# LRP12 – Low-density lipoprotein receptor-related protein 12 in Homo sapiens

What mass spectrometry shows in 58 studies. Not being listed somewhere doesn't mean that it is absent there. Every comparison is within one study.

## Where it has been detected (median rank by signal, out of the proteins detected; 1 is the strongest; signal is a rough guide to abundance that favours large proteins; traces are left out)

blastocyst — rank 2300 of 5800 (1 study)
A549-ACE2 cells (Homo sapiens with Severe acute respiratory syndrome-related coronavirus) — rank 2300 of 5700 (1 study)
hepatic stellate cells — rank 2900 of 6400 (1 study)
A-498 cells — rank 2200 of 3300 (1 study)
U251 cells — rank 2400 of 3600 (1 study)
IMR-90 cells — rank 3500 of 7500 (1 study)
A549-ACE2 cells — rank 3100 of 6000 (2 studies, 2700 to 3500)
A549-ACE2 cells (Homo sapiens with Severe acute respiratory syndrome coronavirus 2) — rank 3100 of 6000 (2 studies, 2900 to 3400)
2-cell embryo — rank 3200 of 6100 (1 study)
BT-549 cells — rank 3500 of 7200 (2 studies, 3400 to 3600)
germinal vesicle oocytes — rank 3400 of 6000 (1 study)
THP-1 macrophages — rank 3800 of 7100 (1 study)
MDA-MB-231 cells — rank 3800 of 6700 (4 studies, 3100 to 5900)
melanoma cells — rank 4200 of 7400 (1 study)
HT-1080 cells — rank 4700 of 8900 (1 study)
valve interstitial cells — rank 4500 of 7600 (1 study)
Jurkat cells — rank 4800 of 7700 (1 study)
TT cells — rank 5000 of 8100 (1 study)
SK-MEL-28 cells — rank 5800 of 11000 (1 study)
THP-1 macrophages (Homo sapiens with Vaccinia virus) — rank 4800 of 7200 (1 study)
D283 Med cells — rank 5500 of 9600 (1 study)
hTERT RPE-1 cells — rank 4900 of 7100 (1 study)
1321N1 cells — rank 6100 of 11000 (1 study)
SU.86.86 cells — rank 5400 of 7900 (1 study)
NCI-H660 cells — rank 6100 of 9500 (1 study)
SH-SY5Y cells — rank 5800 of 8400 (1 study)

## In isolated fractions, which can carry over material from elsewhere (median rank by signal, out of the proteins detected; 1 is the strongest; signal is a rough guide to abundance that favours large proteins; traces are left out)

myoblasts, membranes — rank 750 of 3000 (1 study)
A549 cells, early endosomes (Homo sapiens with Influenza A virus) — rank 1500 of 7400 (1 study)
A549 cells, late endosomes (Homo sapiens with Influenza A virus) — rank 2000 of 7200 (1 study)

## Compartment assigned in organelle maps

plasma membrane — U2OS cells

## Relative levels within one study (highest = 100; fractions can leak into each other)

central nervous system cancer cell lines 100, thyroid cancer cells 73, pleura cancer cell lines 66, endometrium cancer cell lines 64, down to biliary tract cancer cell lines 22
BT-549 cells 100, HCC1569 cells 40, HCC1187 cells 22, HCC1937 cells 19, down to SK-BR-3 cells 15
BT-549 cells 100, MDA-MB-231 cells 56, HCC1599 cells 54, HCC2157 cells 46, down to MDA-MB-453 cells 35
COG-LL-317 cells 100, Jurkat cells 47, DND-41 cells 37, COG-LL-332h cells 37, down to COG-LL-394h cells 11
NCI-H1437 cells culture medium 100
GIN31 cells 100, GIN28 cells 33
GIN31 cells membranes 100, GIN8 cells membranes 21
fractions of HEK293T cells: REEP5-positive ER membrane vesicles 100, microsomes 28, whole 14
fractions of MDA-MB-231 cells: small extracellular vesicles 100, blebbisomes 80, motile vesicles 43, large extracellular vesicles 21

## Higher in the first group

Torin plus ATR inhibitor vs Torin alone [cultured human cells (FamC set)]: 2.3-fold (n=4)
STM METTL3 inhibitor vs DMSO [cultured human cells]: 2-fold (n=4)
chloroquine vs untreated [human Hap1 cells]: 3.4-fold (n=2)
chloroquine vs untreated, both DDI2 knockout [human Hap1 cells]: 2.2-fold (n=2)
vaccinia virus 4 h vs 18 h mock [human HFFF-TERT fibroblasts]: 1.7-fold (n=3)
MG132 (from 2 h after infection) vs no MG132, in vaccinia virus infection at 12 h [human HFFF-TERT fibroblasts]: 1.4-fold (n=3)
vaccinia virus infection (18 h) vs mock [human HFFF-TERT fibroblasts, cell-surface glycoprotein enrichment]: 3.1-fold (n=2)
elesclomol with CuCl2 vs vehicle (DMSO) [human HT-1080 fibrosarcoma cells]: 1.5-fold (n=3)
RSL3 vs vehicle (DMSO) [human HT-1080 fibrosarcoma cells]: 1.5-fold (n=3)
Ngn2-induced neurons (18 days) vs hiPSCs [human hiPSC-derived Ngn2-induced neurons vs human hiPSCs]: 8.1-fold (n=2)
day 1 vs day 0 of neuronal differentiation [H9 human embryonic stem cells differentiating into induced neurons by NGN2 induction]: 1.9-fold (n=2)
day 2 vs day 0 of neuronal differentiation [H9 human embryonic stem cells differentiating into induced neurons by NGN2 induction]: 1.9-fold (n=2)
day 4 vs day 0 of neuronal differentiation [H9 human embryonic stem cells differentiating into induced neurons by NGN2 induction]: 1.9-fold (n=2)
day 6 vs day 0 of neuronal differentiation [H9 human embryonic stem cells differentiating into induced neurons by NGN2 induction]: 2.4-fold (n=2); this study has 3 more such comparisons
CDS2 knockout vs control sgRNA [human K562 leukemia cells]: quantified only in K562 sgCDS2 (n=4)
ATP6V1E1 knockdown vs non-targeting control [lysosomes isolated by Lyso-IP from human K562 CRISPRi cells (total lysosomal extract)]: 2.7-fold (n=3)
imatinib-resistant ImR vs parental K562, both drug-free [human K562 chronic myeloid leukemia cells and their imatinib-resistant derivative ImR]: 2.4-fold (n=4)
palbociclib (7 days) vs DMSO, in serum-containing medium [human MDA-MB-231 breast cancer cells]: 1.8-fold (n=2)
chloroquine vs untreated [small extracellular vesicles from human triple-negative breast cancer cells]: 1.7-fold (n=3)
temozolomide for 6 days vs untreated [human U251 glioblastoma cells under continuous temozolomide treatment]: 4.5-fold (n=5)
temozolomide for 10 days vs untreated [human U251 glioblastoma cells under continuous temozolomide treatment]: 2.9-fold (n=5)
TBXT-inhibiting DARPin D4 vs control DARPin E3_5, both with non-targeting sgRNA [human UM-Chor1 chordoma cells expressing Cas9]: 2.7-fold (n=3)
TBXT-inhibiting DARPin D4 vs control DARPin E3_5, both with IGFBP3 knockout [human UM-Chor1 chordoma cells expressing Cas9]: 2-fold (n=3)

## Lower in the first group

Torin vs DMSO [cultured human cells (FamC set)]: 1.5-fold (n=4)
hypoxia (1% O2, 1 week) vs normoxia (21% O2) [human HEK293 wild-type cells]: 2.1-fold (n=3)
replicative senescent vs proliferative [NP-40-insoluble fraction of human IMR90 lung fibroblasts]: 1.6-fold (n=4)
replicative senescent vs proliferative, both ATP-supplemented [NP-40-insoluble fraction of human IMR90 lung fibroblasts]: 1.7-fold (n=4)
replicative senescent vs proliferative [total lysate of human IMR90 lung fibroblasts]: 1.6-fold (n=4)
Inflachromene (5 days) vs untreated [proliferative early-passage human IMR90 lung fibroblasts]: 2-fold (n=3)
DMAG-17 (3 days) vs untreated [proliferative early-passage human IMR90 lung fibroblasts]: 2-fold (n=3)
serum starvation (0.01% FBS, 1 day) vs complete medium [proliferative early-passage human IMR90 lung fibroblasts]: 1.5-fold (n=3)
5 uM brequinar (7 days) vs DMSO [human PaTu-8902 pancreatic cancer cells]: 1.4-fold (n=3)
MVA infection (4 h) vs mock-infected (4 h) [PMA-differentiated human THP-1 macrophages]: 1.5-fold (n=2)
MVA infection (12 h) vs mock-infected (12 h) [PMA-differentiated human THP-1 macrophages]: 1.9-fold (n=2)
MVA infection with cytosine arabinoside (12 h) vs mock-infected (12 h) [PMA-differentiated human THP-1 macrophages]: 1.9-fold (n=2)

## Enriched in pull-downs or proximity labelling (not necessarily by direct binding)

Flag-UBL3 pull-down vs Flag empty vector [anti-FLAG pull-downs from human MDA-MB-231 cells]: 10-fold (n=3)
Flag-UBL3 pull-down vs Flag-UBL3 C113/114A mutant pull-down [anti-FLAG pull-downs from human MDA-MB-231 cells]: 13-fold (n=3)

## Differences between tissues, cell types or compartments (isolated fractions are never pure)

microsomes vs cell lysate [human HEK293T cells expressing cleavable epitope-tagged REEP5]: 1.9-fold higher (n=3)
MoVes vs small EVs [extracellular vesicles from human MDA-MB-231 breast cancer cells]: 2.2-fold lower (n=3)

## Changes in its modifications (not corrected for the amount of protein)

S534 phosphorylation (Q9Y561): 10% serum (10 min) vs untreated [human ML-1 cells]: 12-fold higher (n=4)
S652 phosphorylation (Q9Y561): CT45 siRNA vs control siRNA, untreated [human 59M ovarian cancer cells]: 1.8-fold higher (n=4)
S652 phosphorylation (Q9Y561): CT45 siRNA vs control siRNA, carboplatin [human 59M ovarian cancer cells]: 1.9-fold higher (n=4)
S652 phosphorylation (Q9Y561): okadaic acid vs untreated [human retinal pigment epithelial cells]: 1.3-fold lower (n=3)
S652 phosphorylation (Q9Y561): DYRK1A(WT)-SFB overexpression vs parental [human RPE-1 retinal pigment epithelial cells]: 1.9-fold higher (n=4)
S652 phosphorylation (Q9Y561): kinase-dead DYRK1A(K188R)-SFB vs wild-type DYRK1A-SFB overexpression [human RPE-1 retinal pigment epithelial cells]: 2.7-fold lower (n=4)
S652 phosphorylation (Q9Y561): 10 µM ALGERNON (72 h) vs untreated [human U251 glioblastoma cells]: 1.6-fold higher (n=4)
S749 phosphorylation (Q9Y561): 10% serum (10 min) vs untreated [human ML-1 cells]: 1.7-fold higher (n=4)
S749 phosphorylation (Q9Y561): DYRK1B-SFB overexpression (doxycycline, 36 h) vs DYRK1B control line [human RPE1 epithelial cells]: 2.9-fold higher (n=2)
S749 phosphorylation (Q9Y561): DYRK1A(WT)-SFB overexpression vs parental [human RPE-1 retinal pigment epithelial cells]: 2-fold higher (n=4)
S749 phosphorylation (Q9Y561): kinase-dead DYRK1A(K188R)-SFB vs wild-type DYRK1A-SFB overexpression [human RPE-1 retinal pigment epithelial cells]: 2.7-fold lower (n=4)
S751 phosphorylation (Q9Y561): okadaic acid vs untreated [human retinal pigment epithelial cells]: 1.9-fold higher (n=3)
S755 phosphorylation (Q9Y561): 10 µM ALGERNON (72 h) vs untreated [human U251 glioblastoma cells]: 2.2-fold higher (n=4)
S851 phosphorylation (Q9Y561): MRTX1257 (24 h) vs DMSO [human NCI-H358 lung cancer cells]: 1.4-fold lower (n=4)
T655 phosphorylation (Q9Y561): CT45 siRNA vs control siRNA, untreated [human 59M ovarian cancer cells]: 1.9-fold higher (n=4)
T655 phosphorylation (Q9Y561): CT45 siRNA vs control siRNA, carboplatin [human 59M ovarian cancer cells]: 1.9-fold higher (n=4)
T655 phosphorylation (Q9Y561): 10% serum (10 min) vs untreated [human ML-1 cells]: 44-fold lower (n=4)
T655 phosphorylation (Q9Y561): 10 µM ALGERNON (72 h) vs untreated [human U251 glioblastoma cells]: 1.6-fold higher (n=4)